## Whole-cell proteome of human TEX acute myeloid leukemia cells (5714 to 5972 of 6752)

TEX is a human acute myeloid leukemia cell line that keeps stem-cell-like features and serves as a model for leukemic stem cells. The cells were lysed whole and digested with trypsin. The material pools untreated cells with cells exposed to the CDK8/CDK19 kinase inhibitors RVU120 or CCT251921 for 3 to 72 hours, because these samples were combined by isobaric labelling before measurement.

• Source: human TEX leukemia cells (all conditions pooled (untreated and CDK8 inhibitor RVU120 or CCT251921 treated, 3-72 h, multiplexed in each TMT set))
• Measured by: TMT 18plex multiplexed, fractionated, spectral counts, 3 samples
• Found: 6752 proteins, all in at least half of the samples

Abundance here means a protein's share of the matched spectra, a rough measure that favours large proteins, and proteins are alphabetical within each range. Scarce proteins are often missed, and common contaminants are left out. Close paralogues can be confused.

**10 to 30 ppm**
Gene	Name
ABHD4	(Lyso)-N-acylphosphatidylethanolamine lipase
ABL2	Tyrosine-protein kinase ABL2
ACD	Adrenocortical dysplasia protein homolog
ACSM3	Acyl-coenzyme A synthetase ACSM3, mitochondrial
ADAT3	Probable inactive tRNA-specific adenosine deaminase-like protein 3
ADNP2	Activity-dependent neuroprotector homeobox protein 2
AFF1	AF4/FMR2 family member 1
AFF4	AF4/FMR2 family member 4
AGA	N(4)-(beta-N-acetylglucosaminyl)-L-asparaginase
AGGF1	Angiogenic factor with G patch and FHA domains 1
AGPAT1	1-acyl-sn-glycerol-3-phosphate acyltransferase alpha
AGTPBP1	Cytosolic carboxypeptidase 1
AKAP10	A-kinase anchor protein 10, mitochondrial
AKIRIN2/AKIRIN1	Akirin-2
ALG13	UDP-N-acetylglucosamine transferase subunit ALG13
AMFR	E3 ubiquitin-protein ligase AMFR
AMMECR1L	AMMECR1-like protein
AMOT/AMOTL1	Angiomotin
APC	Adenomatous polyposis coli protein
APH1A	Gamma-secretase subunit APH-1A
APOOL	MICOS complex subunit MIC27
AREL1	Apoptosis-resistant E3 ubiquitin protein ligase 1
ARK2N	Protein ARK2N
ASTE1	Single-strand DNA endonuclease ASTE1
ATXN7	Ataxin-7
B3GNT2	N-acetyllactosaminide beta-1,3-N-acetylglucosaminyltransferase 2
BANP	Protein BANP
BBC3	Bcl-2-binding component 3, isoforms 1/2
BCL2L1	Bcl-2-like protein 1
BLTP3B	Bridge-like lipid transfer protein family member 3B
BNIP2	BCL2/adenovirus E1B 19 kDa protein-interacting protein 2
CAMKMT	Calmodulin-lysine N-methyltransferase
CAMLG	Guided entry of tail-anchored proteins factor CAMLG
CASP8AP2	CASP8-associated protein 2
CASP9	Caspase-9
CDC42BPB	Serine/threonine-protein kinase MRCK beta
CDKN1B	Cyclin-dependent kinase inhibitor 1B
CDKN2AIPNL	CDKN2AIP N-terminal-like protein
CEP350	Centrosome-associated protein 350
CEP44	Centrosomal protein of 44 kDa
CEP63	Centrosomal protein of 63 kDa
CERS4	Ceramide synthase 4
CERS6/CERS5	Ceramide synthase 6
CFDP1	Craniofacial development protein 1
CIC	Protein capicua homolog
CIR1	Corepressor interacting with RBPJ 1
CNOT6	CCR4-NOT transcription complex subunit 6
CNST	Consortin
CROCC/CROCCP3	Rootletin
CYBC1	Cytochrome b-245 chaperone 1
CYTH3	Cytohesin-3
DCAF16	DDB1- and CUL4-associated factor 16
DCTN5	Dynactin subunit 5
DENND6A	Protein DENND6A
DGKQ	Diacylglycerol kinase theta
DIAPH3	Protein diaphanous homolog 3
DNAAF2	Protein kintoun
DPY19L3	Protein C-mannosyl-transferase DPY19L3
EFCAB14	EF-hand calcium-binding domain-containing protein 14
ELMOD2	ELMO domain-containing protein 2
EPG5	Ectopic P granules protein 5 homolog
ESCO1	N-acetyltransferase ESCO1
EXT2	Exostosin-2
FAM234A	Protein FAM234A
FAM76A	Protein FAM76A
FBXO28	F-box only protein 28
FBXO46	F-box only protein 46
FDX1	Adrenodoxin, mitochondrial
FIGNL1	Fidgetin-like protein 1
FKBP11	Peptidyl-prolyl cis-trans isomerase FKBP11
FLCN	Folliculin
FMC1	Protein FMC1 homolog
FPGT	Fucose-1-phosphate guanylyltransferase
FSAF1	40S small subunit processome assembly factor 1
FSD1L	FSD1-like protein
GAB2	GRB2-associated-binding protein 2
GAN	Gigaxonin
GBP5/GBP3	Guanylate-binding protein 5
GDPD1	Lysophospholipase D GDPD1
GEMIN7	Gem-associated protein 7
GFER	FAD-linked sulfhydryl oxidase ALR
GIMAP2	GTPase IMAP family member 2
GMNN	Geminin
GNA14/GNAZ/GNA11	Guanine nucleotide-binding protein subunit alpha-14
GOLGA8O/GOLGA8N/GOLGA8S/…	Golgin subfamily A member 8O
GRK3	G protein-coupled receptor kinase 3
GTPBP8	GTP-binding protein 8
HACD2	Very-long-chain (3R)-3-hydroxyacyl-CoA dehydratase 2
HACE1	E3 ubiquitin-protein ligase HACE1
HEBP2	Heme-binding protein 2
IGF1R	Insulin-like growth factor 1 receptor
INAFM2	Putative transmembrane protein INAFM2
ING1	Inhibitor of growth protein 1
INO80B	INO80 complex subunit B
IQCB1	IQ calmodulin-binding motif-containing protein 1
ITPRID2	Protein ITPRID2
JMJD8	JmjC domain-containing protein 8
JUNB	Transcription factor JunB
KLHL6	Kelch-like protein 6
KPTN	KICSTOR complex protein kaptin
LIN52	Protein lin-52 homolog
LIPE	Hormone-sensitive lipase
LRP10	Low-density lipoprotein receptor-related protein 10
LSM1	U6 snRNA-associated Sm-like protein LSm1
MAP3K11	Mitogen-activated protein kinase kinase kinase 11
MAP3K3	Mitogen-activated protein kinase kinase kinase 3
MED13	Mediator of RNA polymerase II transcription subunit 13
MED26	Mediator of RNA polymerase II transcription subunit 26
METTL15	12S rRNA N(4)-cytidine methyltransferase METTL15
METTL25	Probable methyltransferase-like protein 25
METTL8	tRNA N(3)-cytidine methyltransferase METTL8, mitochondrial
MGAT5	Alpha-1,6-mannosylglycoprotein 6-beta-N-acetylglucosaminyltransferase A
MICAL1	[F-actin]-monooxygenase MICAL1
MLLT3	Protein AF-9
MNT	Max-binding protein MNT
MON1A	Vacuolar fusion protein MON1 homolog A
MRPS18C	Small ribosomal subunit protein bS18m
MRTFB	Myocardin-related transcription factor B
MSL2	E3 ubiquitin-protein ligase MSL2
MSL3B/MSL3	MSL complex subunit 3B
MSRA	Mitochondrial peptide methionine sulfoxide reductase
MTMR3/MTMR4	Phosphatidylinositol-3,5-bisphosphate 3-phosphatase MTMR3
MTNAP1	Mitochondrial nucleoid-associated protein 1
MYADM	Myeloid-associated differentiation marker
MYL3	Myosin light chain 3
MYOM1	Myomesin-1
NAA20	N-alpha-acetyltransferase 20
NAXD	ATP-dependent (S)-NAD(P)H-hydrate dehydratase
NCOA3	Nuclear receptor coactivator 3
NDEL1	Nuclear distribution protein nudE-like 1
NDUFAF5	Arginine-hydroxylase NDUFAF5, mitochondrial
NEU1	Sialidase-1
NGRN	Neugrin
NHLRC3	NHL repeat-containing protein 3
NHSL2	NHS-like protein 2
NME6	Nucleoside diphosphate kinase 6
NOCT	Nocturnin
NOL12	Nucleolar protein 12
NR3C1	Glucocorticoid receptor
NRM	Nurim
NT5DC1	5'-nucleotidase domain-containing protein 1
NTRK1	High affinity nerve growth factor receptor
NUP35	Nucleoporin NUP35
OSBPL7	Oxysterol-binding protein-related protein 7
OSM	Oncostatin-M
OXSM	3-oxoacyl-[acyl-carrier-protein] synthase, mitochondrial
PARS2	Probable proline--tRNA ligase, mitochondrial
PDE4DIP	Myomegalin
PEX1	Peroxisomal ATPase PEX1
PHC3	Polyhomeotic-like protein 3
PITPNC1	Cytoplasmic phosphatidylinositol transfer protein 1
PKNOX1/PKNOX2	Homeobox protein PKNOX1
PLAT	Tissue-type plasminogen activator
PLAUR	Urokinase plasminogen activator surface receptor
PLCB1	1-phosphatidylinositol 4,5-bisphosphate phosphodiesterase beta-1
PLPP1	Phospholipid phosphatase 1
PPFIA3	Liprin-alpha-3
PPIP5K1	Inositol hexakisphosphate and diphosphoinositol-pentakisphosphate kinase 1
PPP1R11	E3 ubiquitin-protein ligase PPP1R11
PRMT6	Protein arginine N-methyltransferase 6
PTDSS1	Phosphatidylserine synthase 1
PTTG1IP	Pituitary tumor-transforming gene 1 protein-interacting protein
PWWP2B	PWWP domain-containing protein 2B
PYGO2	Pygopus homolog 2
RAB29	Ras-related protein Rab-7L1
RAB43	Ras-related protein Rab-43
RABAC1	Prenylated Rab acceptor protein 1
RAD54B	DNA repair and recombination protein RAD54B
RAF1	RAF proto-oncogene serine/threonine-protein kinase
RAI1	Retinoic acid-induced protein 1
RALGAPA1	Ral GTPase-activating protein subunit alpha-1
RBMS2	RNA-binding motif, single-stranded-interacting protein 2
RBMXL1	RNA binding motif protein, X-linked-like-1
REPS2	RalBP1-associated Eps domain-containing protein 2
RFXAP	Regulatory factor X-associated protein
RGS18	Regulator of G-protein signaling 18
RGS19	Regulator of G-protein signaling 19
RHBDF2	Inactive rhomboid protein 2
RHEX	Regulator of hemoglobinization and erythroid cell expansion protein
RIC1	Guanine nucleotide exchange factor subunit RIC1
RIOK3	Serine/threonine-protein kinase RIO3
RIPK3	Receptor-interacting serine/threonine-protein kinase 3
RLF	Zinc finger protein Rlf
RNASEH1	Ribonuclease H1
RNF14	E3 ubiquitin-protein ligase RNF14
RNF185	E3 ubiquitin-protein ligase RNF185
RNF220	E3 ubiquitin-protein ligase RNF220
RNF24	RING finger protein 24
RNF34	E3 ubiquitin-protein ligase RNF34
RNF41	E3 ubiquitin-protein ligase NRDP1
ROMO1	Reactive oxygen species modulator 1
RWDD4	RWD domain-containing protein 4
SCD	Stearoyl-CoA desaturase
SEC14L1	SEC14-like protein 1
SECISBP2	Selenocysteine insertion sequence-binding protein 2
SENP6	Sentrin-specific protease 6
SERINC3	Serine incorporator 3
SETD7	Histone-lysine N-methyltransferase SETD7
SGTB	Small glutamine-rich tetratricopeptide repeat-containing protein beta
SH3TC1	SH3 domain and tetratricopeptide repeat-containing protein 1
SHANK3	SH3 and multiple ankyrin repeat domains protein 3
SHPRH	E3 ubiquitin-protein ligase SHPRH
SIGLEC5/SIGLEC14	Sialic acid-binding Ig-like lectin 5
SIK3	Serine/threonine-protein kinase SIK3
SLC25A29	Mitochondrial basic amino acids transporter
SLX4IP	Protein SLX4IP
SMIM13	Small integral membrane protein 13
SNCA	Alpha-synuclein
SPHK2	Sphingosine kinase 2
SQOR	Sulfide:quinone oxidoreductase, mitochondrial
SRD5A3	Polyprenal reductase
SRF	Serum response factor
STARD3	StAR-related lipid transfer protein 3
STBD1	Starch-binding domain-containing protein 1
STK11	Serine/threonine-protein kinase STK11
STMN3	Stathmin-3
STYX	Serine/threonine/tyrosine-interacting protein
SUSD1	Sushi domain-containing protein 1
SZT2	KICSTOR complex protein SZT2
TADA1	Transcriptional adapter 1
TAF5L	TAF5-like RNA polymerase II p300/CBP-associated factor-associated factor 65 kDa subunit 5L
TBC1D22B	TBC1 domain family member 22B
TBCK	TBC domain-containing protein kinase-like protein
TEDC1	Tubulin epsilon and delta complex protein 1
TENT4A/TENT4B	Terminal nucleotidyltransferase 4A
TICRR	Treslin
TIGD2	Tigger transposable element-derived protein 2
TM2D3	TM2 domain-containing protein 3
TMEM179B	Transmembrane protein 179B
TMEM9B	Transmembrane protein 9B
TNFAIP8L2	Tumor necrosis factor alpha-induced protein 8-like protein 2
TOM1L2	TOM1-like protein 2
TP53	Cellular tumor antigen p53
TRPM7/TRPM3	Transient receptor potential cation channel subfamily M member 7
TSPAN3	Tetraspanin-3
TXNDC16	Thioredoxin domain-containing protein 16
UBIAD1	UbiA prenyltransferase domain-containing protein 1
UQCR10	Cytochrome b-c1 complex subunit 9
USP12/USP46	Ubiquitin carboxyl-terminal hydrolase 12
USP37	Ubiquitin carboxyl-terminal hydrolase 37
VMA22	Vacuolar ATPase assembly protein VMA22
WHAMMP3/WHAMM	Putative WASP homolog-associated protein with actin, membranes and microtubules-like protein 1
XPR1	Solute carrier family 53 member 1
YIPF6	Protein YIPF6
ZBTB21	Zinc finger and BTB domain-containing protein 21
ZBTB7A	Zinc finger and BTB domain-containing protein 7A
ZC3H8	Zinc finger CCCH domain-containing protein 8
ZFP64	Zinc finger protein 64
ZNF260	Zinc finger protein 260
ZNF280D	Zinc finger protein 280D
ZNF30/ZNF621/ZNF619/…	Zinc finger protein 30
ZNF316	Zinc finger protein 316
ZNF480	Zinc finger protein 480
ZNF564	Zinc finger protein 564
ZNF740	Zinc finger protein 740
ZNF780A/ZNF780B	Zinc finger protein 780A
ZNF805	Zinc finger protein 805
ZNF888/ZNF28/ZNF816/…	Zinc finger protein 888
ZNRF2	E3 ubiquitin-protein ligase ZNRF2